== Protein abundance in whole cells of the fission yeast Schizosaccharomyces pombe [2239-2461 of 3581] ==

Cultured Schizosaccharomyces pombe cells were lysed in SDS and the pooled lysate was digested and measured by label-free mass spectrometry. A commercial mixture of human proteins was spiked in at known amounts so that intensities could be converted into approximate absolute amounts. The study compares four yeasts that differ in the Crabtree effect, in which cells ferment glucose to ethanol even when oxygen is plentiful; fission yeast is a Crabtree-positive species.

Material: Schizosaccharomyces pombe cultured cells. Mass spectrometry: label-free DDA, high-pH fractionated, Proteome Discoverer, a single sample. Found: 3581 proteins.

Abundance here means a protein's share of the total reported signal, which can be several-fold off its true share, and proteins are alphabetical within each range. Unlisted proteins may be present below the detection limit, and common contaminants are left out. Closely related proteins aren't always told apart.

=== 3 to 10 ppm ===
{"symbol": "abo1", "protein_id": "O14114", "name": "ATPase histone chaperone abo1"}
{"symbol": "abp1", "protein_id": "P49777", "name": "ARS-binding protein 1"}
{"symbol": "alg1", "protein_id": "O13933", "name": "Chitobiosyldiphosphodolichol beta-mannosyltransferase"}
{"symbol": "alg8", "protein_id": "Q10479", "name": "Dolichyl pyrophosphate Glc1Man9GlcNAc2 alpha-1,3-glucosyltransferase"}
{"symbol": "alp41", "protein_id": "Q09767", "name": "ADP-ribosylation factor-like protein alp41"}
{"symbol": "aph1", "protein_id": "P49776", "name": "Bis(5'-nucleosyl)-tetraphosphatase [asymmetrical]"}
{"symbol": "arh1", "protein_id": "O59710", "name": "Probable NADPH:adrenodoxin oxidoreductase, mitochondrial"}
{"symbol": "arp42", "protein_id": "Q09849", "name": "SWI/SNF and RSC complexes subunit arp42"}
{"symbol": "ash2", "protein_id": "O60070", "name": "Set1 complex component ash2"}
{"symbol": "bdc1", "protein_id": "O74350", "name": "Bromodomain-containing protein 1"}
{"symbol": "brl1", "protein_id": "Q1MTQ0", "name": "E3 ubiquitin-protein ligase brl1"}
{"symbol": "bud20", "protein_id": "Q9P370", "name": "Zinc finger protein bud20"}
{"symbol": "bud22", "protein_id": "O36018", "name": "Protein bud22"}
{"symbol": "cbc2", "protein_id": "Q9P383", "name": "Nuclear cap-binding protein subunit 2"}
{"symbol": "cbh2", "protein_id": "O60108", "name": "CENP-B homolog protein 2"}
{"symbol": "cdr2", "protein_id": "P87050", "name": "Mitosis inducer protein kinase cdr2"}
{"symbol": "cgi121", "protein_id": "Q9P7J3", "name": "EKC/KEOPS complex subunit cgi121"}
{"symbol": "ckb1", "protein_id": "P40232", "name": "Casein kinase II subunit beta"}
{"symbol": "cnd3", "protein_id": "Q10429", "name": "Condensin complex subunit 3"}
{"symbol": "cog3", "protein_id": "Q9Y7Z4", "name": "Conserved oligomeric Golgi complex subunit 3"}
{"symbol": "coq8", "protein_id": "Q92338", "name": "Atypical kinase COQ8, mitochondrial"}
{"symbol": "cox1101", "protein_id": "Q9UTM2", "name": "Rsm22-cox11 tandem protein 1, mitochondrial"}
{"symbol": "ctf1", "protein_id": "O43040", "name": "Cleavage and termination factor 1"}
{"symbol": "cwf22", "protein_id": "Q9P6R9", "name": "Pre-mRNA-splicing factor cwf22"}
{"symbol": "cyp3", "protein_id": "O74729", "name": "Peptidyl-prolyl cis-trans isomerase cyp3"}
{"symbol": "cyp9", "protein_id": "O74942", "name": "Peptidyl-prolyl cis-trans isomerase 9"}
{"symbol": "dbl4", "protein_id": "Q9P3U4", "name": "E3 ubiquitin-protein ligase dbl4"}
{"symbol": "dcp1", "protein_id": "Q9P805", "name": "mRNA-decapping enzyme subunit 1"}
{"symbol": "edc3", "protein_id": "O94752", "name": "Enhancer of mRNA-decapping protein 3"}
{"symbol": "erv41", "protein_id": "O94283", "name": "ER-derived vesicles protein 41"}
{"symbol": "fap7", "protein_id": "Q9UU88", "name": "Adenylate kinase isoenzyme 6 homolog"}
{"symbol": "fcf1", "protein_id": "O13610", "name": "rRNA-processing protein fcf1"}
{"symbol": "fcp1", "protein_id": "Q9P376", "name": "RNA polymerase II subunit A C-terminal domain phosphatase"}
{"symbol": "fmc1", "protein_id": "G2TRM0", "name": "ATP synthase assembly factor fmc1, mitochondrial"}
{"symbol": "fol3", "protein_id": "Q9UTD0", "name": "Probable dihydrofolate synthetase"}
{"symbol": "fsc1", "protein_id": "O94439", "name": "FAS1 domain-containing protein fsc1"}
{"symbol": "fsv1", "protein_id": "O14222", "name": "Syntaxin-like protein fsv1"}
{"symbol": "gcn2", "protein_id": "Q9HGN1", "name": "eIF-2-alpha kinase GCN2"}
{"symbol": "gid5", "protein_id": "O13986", "name": "GID complex subunit 5"}
{"symbol": "gmh2", "protein_id": "Q09681", "name": "Probable alpha-1,2-galactosyltransferase gmh2"}
{"symbol": "gpi17", "protein_id": "Q10351", "name": "GPI transamidase component PIG-S homolog"}
{"symbol": "gpt2", "protein_id": "P42881", "name": "UDP-N-acetylglucosamine--dolichyl-phosphate N-acetylglucosaminephosphotransferase"}
{"symbol": "grx3", "protein_id": "Q9Y7N3", "name": "Monothiol glutaredoxin-3"}
{"symbol": "gst2", "protein_id": "O59827", "name": "Glutathione S-transferase 2"}
{"symbol": "hba1", "protein_id": "Q09146", "name": "Brefeldin A resistance protein"}
{"symbol": "hdd1", "protein_id": "P87242", "name": "5'-deoxynucleotidase hdd1"}
{"symbol": "hem15", "protein_id": "O59786", "name": "Ferrochelatase, mitochondrial"}
{"symbol": "hrd1", "protein_id": "O74757", "name": "ERAD-associated E3 ubiquitin-protein ligase hrd1"}
{"symbol": "hrf1", "protein_id": "P87148", "name": "Protein transport protein yif1"}
{"symbol": "img2", "protein_id": "Q10139", "name": "Large ribosomal subunit protein mL49"}
{"symbol": "isa2", "protein_id": "O43045", "name": "Iron-sulfur assembly protein 2"}
{"symbol": "ivn1", "protein_id": "Q96WW4", "name": "Phospholipid-transporting ATPase accessory subunit ivn1"}
{"symbol": "kap111", "protein_id": "Q09796", "name": "Importin beta-like protein kap111"}
{"symbol": "klp2", "protein_id": "Q9US03", "name": "Kinesin-like protein 2"}
{"symbol": "las21", "protein_id": "Q09782", "name": "GPI ethanolamine phosphate transferase 2"}
{"symbol": "lem2", "protein_id": "Q10109", "name": "Lap-Emerin-Man domain protein 2"}
{"symbol": "liz1", "protein_id": "O43000", "name": "Pantothenate transporter liz1"}
{"symbol": "lsd2", "protein_id": "Q10135", "name": "Lysine-specific histone demethylase 2"}
{"symbol": "lsm8", "protein_id": "O74483", "name": "LSM2-LSM8 complex subunit lsm8"}
{"symbol": "mac1", "protein_id": "Q10268", "name": "Membrane-anchored protein 1"}
{"symbol": "mak1", "protein_id": "Q9P7Q7", "name": "Peroxide stress-activated histidine kinase mak1"}
{"symbol": "mak2", "protein_id": "O14002", "name": "Peroxide stress-activated histidine kinase mak2"}
{"symbol": "mak3", "protein_id": "O74539", "name": "Peroxide stress-activated histidine kinase mak3"}
{"symbol": "mcl1", "protein_id": "Q9C107", "name": "Minichromosome loss protein 1"}
{"symbol": "mlo2", "protein_id": "Q09329", "name": "Protein mlo2"}
{"symbol": "mod5", "protein_id": "O59740", "name": "Cell polarity protein mod5"}
{"symbol": "mrp2", "protein_id": "O42859", "name": "Small ribosomal subunit protein uS14m"}
{"symbol": "mrp7", "protein_id": "Q9HDV5", "name": "Large ribosomal subunit protein bL27m"}
{"symbol": "mrpl16", "protein_id": "Q9Y822", "name": "Large ribosomal subunit protein uL16m"}
{"symbol": "mrpl19", "protein_id": "Q9UTK2", "name": "Large ribosomal subunit protein uL11m"}
{"symbol": "mrpl23", "protein_id": "O60118", "name": "Large ribosomal subunit protein uL13m"}
{"symbol": "mrpl31", "protein_id": "Q9UR27", "name": "Large ribosomal subunit protein mL60"}
{"symbol": "mrpl4", "protein_id": "P87232", "name": "Large ribosomal subunit protein uL29m"}
{"symbol": "mrpl44", "protein_id": "P62506", "name": "Large ribosomal subunit protein mL53"}
{"symbol": "mrpl9", "protein_id": "Q9P6P6", "name": "Large ribosomal subunit protein uL3m"}
{"symbol": "mrps16", "protein_id": "O43020", "name": "Small ribosomal subunit protein bS16m"}
{"symbol": "mrps18", "protein_id": "O13882", "name": "Small ribosomal subunit protein uS11m"}
{"symbol": "msh6", "protein_id": "O74502", "name": "DNA mismatch repair protein msh6"}
{"symbol": "msy1", "protein_id": "O74839", "name": "Mechanosensitive ion channel protein Msy1"}
{"symbol": "mto1", "protein_id": "O94488", "name": "Gamma tubulin complex adapter mto1"}
{"symbol": "mtx1", "protein_id": "Q9HE00", "name": "Metaxin-1"}
{"symbol": "mug154", "protein_id": "P87236", "name": "Meiotically up-regulated gene 154 protein"}
{"symbol": "mug57", "protein_id": "Q9Y801", "name": "FAS1 domain-containing protein mug57"}
{"symbol": "mug99", "protein_id": "Q9P6M7", "name": "Meiotically up-regulated gene 99 protein, mitochondrial"}
{"symbol": "nab2", "protein_id": "O13713", "name": "Nuclear polyadenylated RNA-binding protein nab2"}
{"symbol": "nca2", "protein_id": "O74963", "name": "Nuclear control of ATPase protein 2"}
{"symbol": "neo1", "protein_id": "Q10309", "name": "Phospholipid-transporting ATPase neo1"}
{"symbol": "nnt1", "protein_id": "Q9UT28", "name": "Protein N-terminal and lysine N-methyltransferase efm7"}
{"symbol": "nrk1", "protein_id": "Q9C0W1", "name": "Nicotinamide riboside kinase"}
{"symbol": "omh5", "protein_id": "Q96WW1", "name": "O-glycoside alpha-1,2-mannosyltransferase homolog 5"}
{"symbol": "oxa102", "protein_id": "O43092", "name": "Mitochondrial inner membrane protein oxa1-2"}
{"symbol": "pac1", "protein_id": "P22192", "name": "Double-strand-specific pac1 ribonuclease"}
{"symbol": "pck2", "protein_id": "P36583", "name": "Protein kinase C-like 2"}
{"symbol": "pcu4", "protein_id": "O14122", "name": "Cullin-4"}
{"symbol": "peg1", "protein_id": "O42874", "name": "Protein peg1"}
{"symbol": "pfs2", "protein_id": "Q9UTN4", "name": "Polyadenylation factor subunit 2"}
{"symbol": "pgt1", "protein_id": "O14031", "name": "Glutathione transporter 1"}
{"symbol": "pin1", "protein_id": "O74448", "name": "Peptidyl-prolyl cis-trans isomerase pin1"}
{"symbol": "plg7", "protein_id": "Q9URV1", "name": "Putative phospholipase A2"}
{"symbol": "plh1", "protein_id": "O94680", "name": "Phospholipid:diacylglycerol acyltransferase"}
{"symbol": "pof9", "protein_id": "O74381", "name": "F-box protein pof9"}
{"symbol": "psc3", "protein_id": "O13816", "name": "Cohesin subunit psc3"}
{"symbol": "pta1", "protein_id": "Q10222", "name": "mRNA cleavage and polyadenylation specificity factor complex subunit pta1"}
{"symbol": "ptl3", "protein_id": "Q9Y827", "name": "Triacylglycerol lipase ptl3"}
{"symbol": "pvg3", "protein_id": "Q9USX0", "name": "Beta-1,3-galactosyltransferase pvg3"}
{"symbol": "rad3", "protein_id": "Q02099", "name": "Protein kinase rad3"}
{"symbol": "rec14", "protein_id": "Q09150", "name": "Meiotic recombination protein rec14"}
{"symbol": "rga9", "protein_id": "Q9UUJ3", "name": "Probable Rho-GTPase-activating protein 9"}
{"symbol": "rio1", "protein_id": "O42650", "name": "Serine/threonine-protein kinase rio1"}
{"symbol": "rot1", "protein_id": "O14103", "name": "Protein rot1"}
{"symbol": "rrd2", "protein_id": "Q9P7H4", "name": "Serine/threonine-protein phosphatase 2A activator 2"}
{"symbol": "rrp36", "protein_id": "Q9P6P2", "name": "rRNA biogenesis protein rrp36"}
{"symbol": "rsc58", "protein_id": "Q10412", "name": "Chromatin structure-remodeling complex subunit rsc58"}
{"symbol": "rsm10", "protein_id": "O60186", "name": "Small ribosomal subunit protein uS10m"}
{"symbol": "rsm25", "protein_id": "O42911", "name": "Small ribosomal subunit protein mS23"}
{"symbol": "rsm7", "protein_id": "O13744", "name": "Small ribosomal subunit protein uS7m"}
{"symbol": "saf5", "protein_id": "O13777", "name": "Splicing factor saf5"}
{"symbol": "scd1", "protein_id": "P40995", "name": "Rho guanine nucleotide exchange factor scd1"}
{"symbol": "scd2", "protein_id": "P40996", "name": "Protein scd2/ral3"}
{"symbol": "sck1", "protein_id": "P50530", "name": "Serine/threonine-protein kinase sck1"}
{"symbol": "sck2", "protein_id": "Q10364", "name": "Serine/threonine-protein kinase sck2"}
{"symbol": "sec1", "protein_id": "O94590", "name": "Protein transport protein sec1"}
{"symbol": "sec15", "protein_id": "O75006", "name": "Exocyst complex component sec15"}
{"symbol": "sec39", "protein_id": "O14266", "name": "Protein transport protein sec39"}
{"symbol": "set10", "protein_id": "O74738", "name": "Ribosomal lysine N-methyltransferase set10"}
{"symbol": "set13", "protein_id": "Q9P6L2", "name": "Ribosomal lysine N-methyltransferase 4"}
{"symbol": "set5", "protein_id": "O74467", "name": "Histone-lysine N-methyltransferase set5"}
{"symbol": "ski3", "protein_id": "O94474", "name": "Superkiller protein 3"}
{"symbol": "smg1", "protein_id": "O74966", "name": "Small nuclear ribonucleoprotein G"}
{"symbol": "SPAC10F6.08c", "protein_id": "O42648", "name": "HMG box-containing protein C10F6.08c"}
{"symbol": "SPAC12B10.04", "protein_id": "Q10438", "name": "Probable tubulin--tyrosine ligase C12B10.04"}
{"symbol": "SPAC12B10.09", "protein_id": "Q10442", "name": "Uncharacterized mitochondrial carrier C12B10.09"}
{"symbol": "SPAC144.05", "protein_id": "Q9UTL9", "name": "Uncharacterized ATP-dependent helicase C144.05"}
{"symbol": "SPAC1486.03c", "protein_id": "Q9UTK6", "name": "G-patch domain-containing protein C1486.03"}
{"symbol": "SPAC15A10.07", "protein_id": "O13727", "name": "Uncharacterized protein C15A10.07"}
{"symbol": "SPAC1639.01c", "protein_id": "Q7LKX0", "name": "Putative fatty acid elongase 2"}
{"symbol": "SPAC17A2.14", "protein_id": "O13779", "name": "Putative metal ion transporter C17A12.14"}
{"symbol": "SPAC17C9.14", "protein_id": "Q10485", "name": "Uncharacterized protein C17C9.14"}
{"symbol": "SPAC18G6.12c", "protein_id": "Q10111", "name": "Uncharacterized protein C18G6.12c"}
{"symbol": "SPAC1952.17c", "protein_id": "Q9URY3", "name": "TBC domain-containing protein C1952.17c"}
{"symbol": "SPAC19B12.06c", "protein_id": "Q9P375", "name": "Uncharacterized rhomboid protein C19B12.06c"}
{"symbol": "SPAC1F12.10c", "protein_id": "Q10352", "name": "Uncharacterized protein C1F12.10c"}
{"symbol": "SPAC22F8.04", "protein_id": "Q9UUI8", "name": "Uncharacterized transporter C22F8.04"}
{"symbol": "SPAC23C11.06c", "protein_id": "O13912", "name": "Uncharacterized protein C23C11.06c"}
{"symbol": "SPAC23D3.17", "protein_id": "C6Y4A9", "name": "Uncharacterized protein C23D3.17"}
{"symbol": "SPAC25B8.17", "protein_id": "Q9UTA3", "name": "Probable intramembrane protease C25B8.17"}
{"symbol": "SPAC26H5.05", "protein_id": "O13987", "name": "Ankyrin and IPT/TIG repeat-containing protein C26H5.05"}
{"symbol": "SPAC29A4.06c", "protein_id": "O14009", "name": "Nuclear speckle splicing regulatory protein 1 homolog"}
{"symbol": "SPAC2C4.10c", "protein_id": "O14043", "name": "Uncharacterized protein C2C4.10c"}
{"symbol": "SPAC2C4.12c", "protein_id": "O14045", "name": "Putative tRNA 2'-phosphotransferase"}
{"symbol": "SPAC2F3.05c", "protein_id": "O14088", "name": "Uncharacterized oxidoreductase C2F3.05c"}
{"symbol": "SPAC2F3.16", "protein_id": "O14099", "name": "Uncharacterized RING finger protein C2F3.16"}
{"symbol": "SPAC2F7.02c", "protein_id": "Q09695", "name": "Uncharacterized protein C2F7.02c"}
{"symbol": "SPAC343.06c", "protein_id": "Q9UT84", "name": "Phospholipid scramblase family protein C343.06c"}
{"symbol": "SPAC3C7.04", "protein_id": "O14130", "name": "Uncharacterized transcriptional regulatory protein C3C7.04"}
{"symbol": "SPAC4H3.14c", "protein_id": "Q10221", "name": "Uncharacterized protein C4H3.14c"}
{"symbol": "SPAC56F8.02", "protein_id": "Q10250", "name": "Uncharacterized protein C56F8.02"}
{"symbol": "SPAC5H10.09c", "protein_id": "Q09672", "name": "Probable 3-methyl-2-oxobutanoate hydroxymethyltransferase"}
{"symbol": "SPAC688.07c", "protein_id": "Q9P6L9", "name": "Uncharacterized protein C688.07c"}
{"symbol": "SPAC688.12c", "protein_id": "Q9P6L4", "name": "Uncharacterized protein C688.12c"}
{"symbol": "SPAC694.03", "protein_id": "Q9P7T7", "name": "Putative nicotinamide mononucleotide adenylyltransferase"}
{"symbol": "SPAC6G9.14", "protein_id": "Q92359", "name": "Pumilio domain-containing protein C6G9.14"}
{"symbol": "SPAC869.05c", "protein_id": "Q9URY8", "name": "Probable sulfate permease C869.05c"}
{"symbol": "SPAC8C9.11", "protein_id": "O14280", "name": "Uncharacterized bolA-like protein C8C9.11"}
{"symbol": "SPAC8E11.01c", "protein_id": "O42878", "name": "Putative invertase"}
{"symbol": "SPAC926.02", "protein_id": "Q9UUG6", "name": "UPF0656 protein C926.02"}
{"symbol": "SPAC926.06c", "protein_id": "Q9UUG2", "name": "Uncharacterized leucine-rich repeat-containing protein C926.06c"}
{"symbol": "SPAP27G11.02", "protein_id": "Q9P7N6", "name": "TPR repeat-containing protein P27G11.02"}
{"symbol": "SPAP27G11.07c", "protein_id": "Q9P7N1", "name": "EKC/KEOPS complex subunit SPAP27G11.07c"}
{"symbol": "SPAP32A8.03c", "protein_id": "Q9C1X4", "name": "Uncharacterized RING finger protein P32A8.03c"}
{"symbol": "SPAP8A3.11c", "protein_id": "Q9UT06", "name": "Uncharacterized GTP-binding protein P8A3.11c, mitochondrial"}
{"symbol": "SPAPB2B4.07", "protein_id": "Q9HDW4", "name": "Uncharacterized protein PB2B4.07"}
{"symbol": "SPBC1105.07c", "protein_id": "Q9Y820", "name": "PCI domain-containing protein C1105.07c"}
{"symbol": "SPBC1105.08", "protein_id": "Q9Y819", "name": "Transmembrane 9 superfamily protein C1105.08"}
{"symbol": "SPBC1778.07", "protein_id": "Q9Y7J3", "name": "Carnosine N-methyltransferase"}
{"symbol": "SPBC19F8.05", "protein_id": "O60169", "name": "Small ribosomal subunit protein mS26"}
{"symbol": "SPBC19G7.02", "protein_id": "O42951", "name": "Putative aminodeoxychorismate lyase"}
{"symbol": "SPBC1E8.02", "protein_id": "O42967", "name": "Uncharacterized ubiquitin-like protein C1E8.02"}
{"symbol": "SPBC25H2.10c", "protein_id": "P87151", "name": "Uncharacterized protein C25H2.10c"}
{"symbol": "SPBC27.01c", "protein_id": "Q9P6S6", "name": "PGA2-homolog C27.01c"}
{"symbol": "SPBC29B5.04c", "protein_id": "Q9HGP1", "name": "Uncharacterized protein C29B5.04c"}
{"symbol": "SPBC2A9.02", "protein_id": "Q9Y7K4", "name": "Uncharacterized protein C2A9.02"}
{"symbol": "SPBC2A9.04c", "protein_id": "Q9Y7K6", "name": "Uncharacterized RING finger protein C2A9.04c"}
{"symbol": "SPBC2A9.09", "protein_id": "Q9Y7L1", "name": "Phosducin-like protein C2A9.09"}
{"symbol": "SPBC3H7.04", "protein_id": "O74379", "name": "Small ribosomal subunit protein mS42"}
{"symbol": "SPBC460.01c", "protein_id": "B5BP45", "name": "Uncharacterized amino-acid permease C460.01c"}
{"symbol": "SPBC725.03", "protein_id": "O94322", "name": "Uncharacterized protein C725.03"}
{"symbol": "SPBP8B7.26", "protein_id": "O94274", "name": "Uncharacterized protein P8B7.26"}
{"symbol": "SPBPB7E8.01", "protein_id": "Q9C0V5", "name": "Uncharacterized protein PB7E8.01"}
{"symbol": "SPCC1020.03", "protein_id": "O59758", "name": "Uncharacterized metal transporter C1020.03"}
{"symbol": "SPCC1442.02", "protein_id": "Q76PC4", "name": "UPF0649 protein C1442.02"}
{"symbol": "SPCC14G10.01", "protein_id": "O74414", "name": "Uncharacterized protein C14G10.01"}
{"symbol": "SPCC162.06c", "protein_id": "O74422", "name": "Uncharacterized protein C162.06c"}
{"symbol": "SPCC63.05", "protein_id": "Q9Y7T1", "name": "Uncharacterized protein C63.05"}
{"symbol": "SPCC74.02c", "protein_id": "O74535", "name": "Cleavage and polyadenylation factor complex subunit C74.02c"}
{"symbol": "spf31", "protein_id": "O74746", "name": "J domain-containing protein spf31"}
{"symbol": "spo9", "protein_id": "O59703", "name": "Geranylgeranyl pyrophosphate synthase"}
{"symbol": "sut1", "protein_id": "O14091", "name": "General alpha-glucoside permease"}
{"symbol": "taf73", "protein_id": "O74319", "name": "Transcription initiation factor TFIID subunit taf73"}
{"symbol": "tam9", "protein_id": "G2TRQ8", "name": "Large ribosomal subunit protein bL31m"}
{"symbol": "tea2", "protein_id": "Q1MTQ1", "name": "Kinesin-like protein tea2"}
{"symbol": "tfg1", "protein_id": "O94416", "name": "Transcription initiation factor IIF subunit alpha"}
{"symbol": "THO3", "protein_id": "Q9USL1", "name": "THO complex subunit Tho3"}
{"symbol": "tim17", "protein_id": "P87130", "name": "Mitochondrial import inner membrane translocase subunit tim17"}
{"symbol": "toc1", "protein_id": "Q9HDW0", "name": "Target of rapamycin complex 1 subunit toc1"}
{"symbol": "trm141", "protein_id": "O74386", "name": "tRNA N(3)-methylcytidine methyltransferase trm141"}
{"symbol": "trm9", "protein_id": "Q10224", "name": "tRNA (carboxymethyluridine(34)-5-O)-methyltransferase"}
{"symbol": "trs120", "protein_id": "O14251", "name": "Transport protein particle subunit trs120"}
{"symbol": "tvp23", "protein_id": "Q9Y7K7", "name": "Golgi apparatus membrane protein tvp23"}
{"symbol": "uba3", "protein_id": "Q09765", "name": "NEDD8-activating enzyme E1 catalytic subunit"}
{"symbol": "uba4", "protein_id": "Q09810", "name": "Adenylyltransferase and sulfurtransferase uba4"}
{"symbol": "ubc1", "protein_id": "O74810", "name": "Ubiquitin-conjugating enzyme E2 1"}
{"symbol": "ubp16", "protein_id": "O74442", "name": "Probable ubiquitin carboxyl-terminal hydrolase 16"}
{"symbol": "ucp10", "protein_id": "O74498", "name": "UBX domain-containing protein 10"}
{"symbol": "ucp6", "protein_id": "Q10187", "name": "UBA domain-containing protein 6"}
{"symbol": "ufe1", "protein_id": "O94531", "name": "Syntaxin ufe1"}
{"symbol": "vps29", "protein_id": "Q9UTI5", "name": "Vacuolar protein sorting-associated protein 29"}
{"symbol": "vps53", "protein_id": "P87129", "name": "Vacuolar protein sorting-associated protein 53"}
{"symbol": "vps54", "protein_id": "O14093", "name": "Vacuolar protein sorting-associated protein 54"}
{"symbol": "vrp1", "protein_id": "Q9P6R1", "name": "Verprolin"}
{"symbol": "wtf14", "protein_id": "O74512", "name": "Wtf element wtf14"}
{"symbol": "ysh1", "protein_id": "O13794", "name": "Endoribonuclease ysh1"}
{"symbol": "zip2", "protein_id": "O94402", "name": "Probable zinc transporter zip2"}